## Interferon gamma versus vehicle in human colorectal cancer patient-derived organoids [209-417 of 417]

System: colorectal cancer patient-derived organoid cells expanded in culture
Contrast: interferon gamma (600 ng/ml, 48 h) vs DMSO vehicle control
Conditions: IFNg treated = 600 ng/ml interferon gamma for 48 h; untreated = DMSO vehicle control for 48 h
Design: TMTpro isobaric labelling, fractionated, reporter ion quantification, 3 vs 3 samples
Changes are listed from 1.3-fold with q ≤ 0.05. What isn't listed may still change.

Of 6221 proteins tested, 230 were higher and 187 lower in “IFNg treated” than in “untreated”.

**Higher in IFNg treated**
Apoptosis facilitator Bcl-2-like protein 14 (BCL2L14)  2.2x, 3/3 agree, q=0.03
E3 ubiquitin-protein ligase TRIM21 (TRIM21)  2.1x, 3/3 agree, q=0.01
Complement decay-accelerating factor (CD55)  2.1x, 3/3 agree, q=0.05
SPATS2-like protein (SPATS2L)  2.1x, 3/3 agree, q=0.05
Zinc transporter 7 (SLC30A7)  2.1x, 3/3 agree, q=0.04
tRNA (adenine(58)-N(1))-methyltransferase catalytic subunit TRMT61A (TRMT61A)  2.1x, 3/3 agree, q=0.03
Laminin subunit gamma-1 (LAMC1)  2.1x, 3/3 agree, q=0.006
Collagen alpha-5(IV) chain (COL4A5)  2x, 3/3 agree, q=0.04
Endoplasmic reticulum chaperone BiP (HSPA5)  2x, 3/3 agree, q=0.02
CAP-Gly domain-containing linker protein 1 (CLIP1)  2x, 3/3 agree, q=0.03
Ferritin heavy chain (FTH1)  2x, 3/3 agree, q=0.03
Hexokinase-1 (HK1)  1.9x, 3/3 agree, q=0.03
Protein mono-ADP-ribosyltransferase PARP12 (PARP12)  1.9x, 3/3 agree, q=0.05
NFX1-type zinc finger-containing protein 1 (ZNFX1)  1.9x, 3/3 agree, q=0.02
Signal transducer and activator of transcription 3 (STAT3)  1.9x, 3/3 agree, q=0.02
Opioid growth factor receptor (OGFR)  1.9x, 3/3 agree, q=0.04
Protein S100-A11 (S100A11)  1.9x, 3/3 agree, q=0.04
Guanylate kinase (GUK1)  1.9x, 3/3 agree, q=0.01
Tapasin-related protein (TAPBPL)  1.9x, 3/3 agree, q=0.05
GTP-binding protein 1 (GTPBP1)  1.9x, 3/3 agree, q=0.02
Methylmalonic aciduria type A protein, mitochondrial (MMAA)  1.8x, 3/3 agree, q=0.03
Protein canopy homolog 2 (CNPY2)  1.8x, 3/3 agree, q=0.01
10 kDa heat shock protein, mitochondrial (HSPE1)  1.8x, 3/3 agree, q=0.02
Serine/threonine-protein kinase 3 (STK3)  1.8x, 3/3 agree, q=0.03
5'-3' exoribonuclease 1 (XRN1)  1.8x, 3/3 agree, q=0.04
Glutamine--fructose-6-phosphate aminotransferase [isomerizing] 1 (GFPT1)  1.8x, 3/3 agree, q=0.02
Laminin subunit beta-1 (LAMB1)  1.8x, 3/3 agree, q=0.01
Laminin subunit alpha-1 (LAMA1)  1.8x, 3/3 agree, q=0.01
Calcium/calmodulin-dependent protein kinase type 1D (CAMK1D)  1.8x, 3/3 agree, q=0.05
Calcium-binding and coiled-coil domain-containing protein 2 (CALCOCO2)  1.8x, 3/3 agree, q=0.03
E3 SUMO-protein ligase CBX4 (CBX4)  1.8x, 3/3 agree, q=0.04
Keratin, type I cytoskeletal 20 (KRT20)  1.8x, 3/3 agree, q=0.04
Superoxide dismutase [Mn], mitochondrial (SOD2)  1.8x, 3/3 agree, q=0.04
GSK3B-interacting protein (GSKIP)  1.8x, 3/3 agree, q=0.05
Metal transporter CNNM4 (CNNM4)  1.8x, 3/3 agree, q=0.04
Serine/arginine-rich splicing factor 7 (SRSF7)  1.7x, 3/3 agree, q=0.04
1-acyl-sn-glycerol-3-phosphate acyltransferase beta (AGPAT2)  1.7x, 3/3 agree, q=0.04
Lysine--tRNA ligase (KARS1)  1.7x, 3/3 agree, q=0.03
Proteasome subunit alpha type-2 (PSMA2)  1.7x, 3/3 agree, q=0.02
Ubiquitin carboxyl-terminal hydrolase 42 (USP42)  1.7x, 3/3 agree, q=0.04
EH domain-containing protein 1 (EHD1)  1.7x, 3/3 agree, q=0.04
Sestrin-2 (SESN2)  1.7x, 3/3 agree, q=0.04
Bifunctional methylenetetrahydrofolate dehydrogenase/cyclohydrolase, mitochondrial (MTHFD2)  1.7x, 3/3 agree, q=0.02
Solute carrier family 12 member 7 (SLC12A7)  1.7x, 3/3 agree, q=0.02
Nidogen-1 (NID1)  1.7x, 3/3 agree, q=0.04
Zinc finger CCHC domain-containing protein 8 (ZCCHC8)  1.7x, 3/3 agree, q=0.02
ETS-related transcription factor Elf-3 (ELF3)  1.7x, 3/3 agree, q=0.04
GrpE protein homolog 1, mitochondrial (GRPEL1)  1.7x, 3/3 agree, q=0.04
Vacuolar fusion protein CCZ1 homolog B (CCZ1B)  1.7x, 3/3 agree, q=0.03
Thioredoxin-interacting protein (TXNIP)  1.6x, 3/3 agree, q=0.05
Plastin-3 (PLS3)  1.6x, 3/3 agree, q=0.03
Gasdermin-D (GSDMD)  1.6x, 3/3 agree, q=0.04
Proteasome subunit alpha type-5 (PSMA5)  1.6x, 3/3 agree, q=0.02
Phosphatidylserine lipase ABHD16A (ABHD16A)  1.6x, 3/3 agree, q=0.04
Golgi SNAP receptor complex member 2 (GOSR2)  1.6x, 3/3 agree, q=0.05
Erlin-1 (ERLIN1)  1.6x, 3/3 agree, q=0.03
Double-stranded RNA-specific adenosine deaminase (ADAR)  1.6x, 3/3 agree, q=0.02
Enhancer of rudimentary homolog (ERH)  1.6x, 3/3 agree, q=0.03
Disks large homolog 3 (DLG3)  1.6x, 3/3 agree, q=0.04
Alanine--tRNA ligase, cytoplasmic (AARS1)  1.6x, 3/3 agree, q=0.05
Keratin, type II cytoskeletal 8 (KRT8)  1.6x, 3/3 agree, q=0.03
60 kDa heat shock protein, mitochondrial (HSPD1)  1.6x, 3/3 agree, q=0.03
Protein SET (SET)  1.6x, 3/3 agree, q=0.05
Eukaryotic translation initiation factor 5A-1 (EIF5A)  1.6x, 3/3 agree, q=0.05
Translation machinery-associated protein 16 (TMA16)  1.5x, 3/3 agree, q=0.05
Nucleolar protein 16 (NOP16)  1.5x, 3/3 agree, q=0.05
Proteasome subunit alpha type-1 (PSMA1)  1.5x, 3/3 agree, q=0.02
Proteasome subunit alpha type-6 (PSMA6)  1.5x, 3/3 agree, q=0.02
Ras-related protein Rab-43 (RAB43)  1.5x, 3/3 agree, q=0.04
Structural maintenance of chromosomes flexible hinge domain-containing protein 1 (SMCHD1)  1.5x, 3/3 agree, q=0.05
Persulfide dioxygenase ETHE1, mitochondrial (ETHE1)  1.5x, 3/3 agree, q=0.05
Transcription initiation factor IIB (GTF2B)  1.5x, 3/3 agree, q=0.05
Complement component 1 Q subcomponent-binding protein, mitochondrial (C1QBP)  1.5x, 3/3 agree, q=0.04
E3 ubiquitin-protein ligase TRIM56 (TRIM56)  1.5x, 3/3 agree, q=0.03
Cytochrome b-c1 complex subunit Rieske, mitochondrial (UQCRFS1)  1.5x, 3/3 agree, q=0.04
Aspartyl aminopeptidase (DNPEP)  1.5x, 3/3 agree, q=0.05
NudC domain-containing protein 1 (NUDCD1)  1.5x, 3/3 agree, q=0.03
Single-stranded DNA-binding protein, mitochondrial (SSBP1)  1.5x, 3/3 agree, q=0.03
KH domain-containing, RNA-binding, signal transduction-associated protein 1 (KHDRBS1)  1.5x, 3/3 agree, q=0.05
ADP-ribosylhydrolase ARH3 (ADPRS)  1.5x, 3/3 agree, q=0.04
Vesicle transport protein GOT1B (GOLT1B)  1.5x, 3/3 agree, q=0.05
Histone H1.5 (H1-5)  1.5x, 3/3 agree, q=0.03
Regulator of MON1-CCZ1 complex (RMC1)  1.5x, 3/3 agree, q=0.04
Hexokinase-2 (HK2)  1.5x, 3/3 agree, q=0.04
Proteasome subunit alpha type-4 (PSMA4)  1.5x, 3/3 agree, q=0.05
Eukaryotic translation initiation factor 2 subunit 2 (EIF2S2)  1.5x, 3/3 agree, q=0.04
OTU domain-containing protein 4 (OTUD4)  1.5x, 3/3 agree, q=0.04
Hypoxia up-regulated protein 1 (HYOU1)  1.5x, 3/3 agree, q=0.04
NF-kappa-B-activating protein (NKAP)  1.5x, 3/3 agree, q=0.05
Insulin-like growth factor 2 mRNA-binding protein 3 (IGF2BP3)  1.5x, 3/3 agree, q=0.03
Adenylate kinase 2, mitochondrial (AK2)  1.5x, 3/3 agree, q=0.04
Melanoma inhibitory activity protein 2 (MIA2)  1.5x, 3/3 agree, q=0.05
Apoptosis inhibitor 5 (API5)  1.4x, 3/3 agree, q=0.04
Large ribosomal subunit protein uL1m (MRPL1)  1.4x, 3/3 agree, q=0.04
Rho guanine nucleotide exchange factor 2 (ARHGEF2)  1.4x, 3/3 agree, q=0.04
Zinc finger protein 217 (ZNF217)  1.4x, 3/3 agree, q=0.05
Mesencephalic astrocyte-derived neurotrophic factor (MANF)  1.4x, 3/3 agree, q=0.04
Protein disulfide-isomerase A3 (PDIA3)  1.4x, 3/3 agree, q=0.04
Elongation factor Tu, mitochondrial (TUFM)  1.4x, 3/3 agree, q=0.04
Deubiquitinating protein VCPIP1 (VCPIP1)  1.4x, 3/3 agree, q=0.05
NHP2-like protein 1 (SNU13)  1.4x, 3/3 agree, q=0.05
Protein XRP2 (RP2)  1.4x, 3/3 agree, q=0.04
Ubiquilin-1 (UBQLN1)  1.4x, 3/3 agree, q=0.05
Zinc finger protein ZPR1 (ZPR1)  1.4x, 3/3 agree, q=0.04
Probable ATP-dependent RNA helicase DDX27 (DDX27)  1.4x, 3/3 agree, q=0.05
Keratin, type I cytoskeletal 18 (KRT18)  1.4x, 3/3 agree, q=0.05
RNA-binding protein 47 (RBM47)  1.4x, 3/3 agree, q=0.05
Proteasome subunit beta type-2 (PSMB2)  1.4x, 3/3 agree, q=0.04
Heterogeneous nuclear ribonucleoprotein D0 (HNRNPD)  1.4x, 3/3 agree, q=0.04
Nucleolin (NCL)  1.4x, 3/3 agree, q=0.04
Syntaxin-4 (STX4)  1.4x, 3/3 agree, q=0.04
Proteasome subunit beta type-4 (PSMB4)  1.4x, 3/3 agree, q=0.04
Bcl-2-associated transcription factor 1 (BCLAF1)  1.4x, 3/3 agree, q=0.04
4-hydroxyphenylpyruvate dioxygenase-like protein (HPDL)  1.4x, 3/3 agree, q=0.04
Peptidyl-prolyl cis-trans isomerase G (PPIG)  1.4x, 3/3 agree, q=0.05
Large ribosomal subunit protein P2 (RPLP2)  1.4x, 3/3 agree, q=0.05
Calreticulin (CALR)  1.4x, 3/3 agree, q=0.04
Cytochrome b-c1 complex subunit 7 (UQCRB)  1.4x, 3/3 agree, q=0.04
Sulfide:quinone oxidoreductase, mitochondrial (SQOR)  1.4x, 3/3 agree, q=0.05
Stress-70 protein, mitochondrial (HSPA9)  1.4x, 3/3 agree, q=0.04
Isocitrate dehydrogenase [NAD] subunit alpha, mitochondrial (IDH3A)  1.3x, 3/3 agree, q=0.05
U3 small nucleolar ribonucleoprotein protein MPP10 (MPHOSPH10)  1.3x, 3/3 agree, q=0.04
Proteasome subunit alpha type-7 (PSMA7)  1.3x, 3/3 agree, q=0.05
Testin (TES)  1.3x, 3/3 agree, q=0.05
ATP synthase F(1) complex subunit alpha, mitochondrial (ATP5F1A)  1.3x, 3/3 agree, q=0.05
Nucleophosmin (NPM1)  1.3x, 3/3 agree, q=0.05

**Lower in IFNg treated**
Serine/threonine-protein kinase 38-like (STK38L)  1.7x, 3/3 agree, q=0.04
Fructose-bisphosphate aldolase C (ALDOC)  1.7x, 3/3 agree, q=0.05
Zinc finger protein 703 (ZNF703)  1.7x, 3/3 agree, q=0.03
Cilia- and flagella-associated protein 298 (CFAP298)  1.6x, 3/3 agree, q=0.04
Peptidyl-prolyl cis-trans isomerase FKBP9 (FKBP9)  1.6x, 3/3 agree, q=0.02
Beta-adrenergic receptor kinase 1 (GRK2)  1.6x, 3/3 agree, q=0.04
Metal transporter CNNM3 (CNNM3)  1.6x, 3/3 agree, q=0.05
Farnesyl pyrophosphate synthase (FDPS)  1.6x, 3/3 agree, q=0.03
Pleckstrin-2 (PLEK2)  1.6x, 3/3 agree, q=0.02
Phospholipase D1 (PLD1)  1.6x, 3/3 agree, q=0.04
1-phosphatidylinositol 4,5-bisphosphate phosphodiesterase gamma-1 (PLCG1)  1.6x, 3/3 agree, q=0.04
Spectrin beta chain, non-erythrocytic 2 (SPTBN2)  1.6x, 3/3 agree, q=0.05
Arylsulfatase L (ARSL)  1.6x, 3/3 agree, q=0.05
tRNA (guanine(6)-N(2))-methyltransferase THUMP3 (THUMPD3)  1.6x, 3/3 agree, q=0.04
RelA-associated inhibitor (PPP1R13L)  1.6x, 3/3 agree, q=0.03
Tyrosine-protein kinase SYK (SYK)  1.6x, 3/3 agree, q=0.05
Tudor-interacting repair regulator protein (NUDT16L1)  1.6x, 3/3 agree, q=0.05
Replication termination factor 2 (RTF2)  1.6x, 3/3 agree, q=0.03
1,4-alpha-glucan-branching enzyme (GBE1)  1.6x, 3/3 agree, q=0.04
Synaptojanin-2 (SYNJ2)  1.6x, 3/3 agree, q=0.05
DNA primase small subunit (PRIM1)  1.6x, 3/3 agree, q=0.04
Coiled-coil domain-containing protein 32 (CCDC32)  1.6x, 3/3 agree, q=0.05
Dipeptidase 1 (DPEP1)  1.6x, 3/3 agree, q=0.04
Acetyl-CoA acetyltransferase, cytosolic (ACAT2)  1.6x, 3/3 agree, q=0.03
General transcription factor II-I (GTF2I)  1.6x, 3/3 agree, q=0.04
Synaptic vesicle membrane protein VAT-1 homolog (VAT1)  1.6x, 3/3 agree, q=0.04
Long-chain-fatty-acid--CoA ligase 1 (ACSL1)  1.6x, 3/3 agree, q=0.05
Elongator complex protein 4 (ELP4)  1.6x, 3/3 agree, q=0.04
Activating transcription factor 7-interacting protein 1 (ATF7IP)  1.5x, 3/3 agree, q=0.05
Cullin-4A (CUL4A)  1.5x, 3/3 agree, q=0.05
Lambda-crystallin homolog (CRYL1)  1.5x, 3/3 agree, q=0.04
Acetyl-CoA carboxylase 1 (ACACA)  1.5x, 3/3 agree, q=0.04
Pleckstrin homology domain-containing family A member 1 (PLEKHA1)  1.5x, 3/3 agree, q=0.04
Gamma-adducin (ADD3)  1.5x, 3/3 agree, q=0.04
Beta-galactosidase (GLB1)  1.5x, 3/3 agree, q=0.03
Rho GTPase-activating protein 18 (ARHGAP18)  1.5x, 3/3 agree, q=0.04
Intraflagellar transport protein 25 homolog (IFT25)  1.5x, 3/3 agree, q=0.05
Aminopeptidase B (RNPEP)  1.5x, 3/3 agree, q=0.03
Monocarboxylate transporter 1 (SLC16A1)  1.5x, 3/3 agree, q=0.04
Ubiquitin carboxyl-terminal hydrolase 8 (USP8)  1.5x, 3/3 agree, q=0.04
Aromatic-L-amino-acid decarboxylase (DDC)  1.5x, 3/3 agree, q=0.05
DNA-3-methyladenine glycosylase (MPG)  1.5x, 3/3 agree, q=0.05
Threonylcarbamoyladenosine tRNA methylthiotransferase (CDKAL1)  1.5x, 3/3 agree, q=0.04
Snurportin-1 (SNUPN)  1.5x, 3/3 agree, q=0.05
Plasma alpha-L-fucosidase (FUCA2)  1.5x, 3/3 agree, q=0.03
Histone acetyltransferase type B catalytic subunit (HAT1)  1.5x, 3/3 agree, q=0.04
Spermatid perinuclear RNA-binding protein (STRBP)  1.5x, 3/3 agree, q=0.04
Tripartite motif-containing protein 2 (TRIM2)  1.5x, 3/3 agree, q=0.05
NudC domain-containing protein 3 (NUDCD3)  1.5x, 3/3 agree, q=0.03
Peroxisomal multifunctional enzyme type 2 (HSD17B4)  1.5x, 3/3 agree, q=0.04
Golgi-associated PDZ and coiled-coil motif-containing protein (GOPC)  1.5x, 3/3 agree, q=0.05
Mitochondrial import inner membrane translocase subunit Tim8 B (TIMM8B)  1.5x, 3/3 agree, q=0.04
Polyamine-modulated factor 1 (PMF1)  1.5x, 3/3 agree, q=0.05
Peptidyl-prolyl cis-trans isomerase FKBP8 (FKBP8)  1.5x, 3/3 agree, q=0.05
Metastasis-associated protein MTA1 (MTA1)  1.5x, 3/3 agree, q=0.04
Neurobeachin-like protein 2 (NBEAL2)  1.5x, 3/3 agree, q=0.05
Peroxiredoxin-like 2A (PRXL2A)  1.4x, 3/3 agree, q=0.04
Acyl-coenzyme A thioesterase 11 (ACOT11)  1.4x, 3/3 agree, q=0.04
Acid sphingomyelinase-like phosphodiesterase 3b (SMPDL3B)  1.4x, 3/3 agree, q=0.04
HBS1-like protein (HBS1L)  1.4x, 3/3 agree, q=0.04
DNA topoisomerase 2-beta (TOP2B)  1.4x, 3/3 agree, q=0.04
Membrane cofactor protein (CD46)  1.4x, 3/3 agree, q=0.05
Rho-associated protein kinase 1 (ROCK1)  1.4x, 3/3 agree, q=0.04
Bis(monoacylglycero)phosphate synthase CLN5 (CLN5)  1.4x, 3/3 agree, q=0.05
Chromodomain-helicase-DNA-binding protein 1-like (CHD1L)  1.4x, 3/3 agree, q=0.05
ADP-ribosylation factor 5 (ARF5)  1.4x, 3/3 agree, q=0.05
WD repeat-containing protein 70 (WDR70)  1.4x, 3/3 agree, q=0.04
F-box-like/WD repeat-containing protein TBL1XR1 (TBL1XR1)  1.4x, 3/3 agree, q=0.05
Integrator complex subunit 13 (INTS13)  1.4x, 3/3 agree, q=0.05
Lipopolysaccharide-responsive and beige-like anchor protein (LRBA)  1.4x, 3/3 agree, q=0.05
Formin-binding protein 1-like (FNBP1L)  1.4x, 3/3 agree, q=0.04
Tissue alpha-L-fucosidase (FUCA1)  1.4x, 3/3 agree, q=0.05
14 kDa phosphohistidine phosphatase (PHPT1)  1.4x, 3/3 agree, q=0.05
Peroxisomal targeting signal 1 receptor (PEX5)  1.4x, 3/3 agree, q=0.05
BRO1 domain-containing protein BROX (BROX)  1.4x, 3/3 agree, q=0.05
Rho GTPase-activating protein 35 (ARHGAP35)  1.4x, 3/3 agree, q=0.05
Alpha-ketoglutarate-dependent dioxygenase FTO (FTO)  1.4x, 3/3 agree, q=0.05
ATP-citrate synthase (ACLY)  1.4x, 3/3 agree, q=0.05
Branched-chain-amino-acid aminotransferase, mitochondrial (BCAT2)  1.4x, 3/3 agree, q=0.05
Dual E2 ubiquitin-conjugating enzyme/E3 ubiquitin-protein ligase BIRC6 (BIRC6)  1.4x, 3/3 agree, q=0.04
Peptidyl-prolyl cis-trans isomerase NIMA-interacting 4 (PIN4)  1.3x, 3/3 agree, q=0.05
Thiol S-methyltransferase TMT1B (TMT1B)  1.3x, 3/3 agree, q=0.05
Sorting nexin-5 (SNX5)  1.3x, 3/3 agree, q=0.05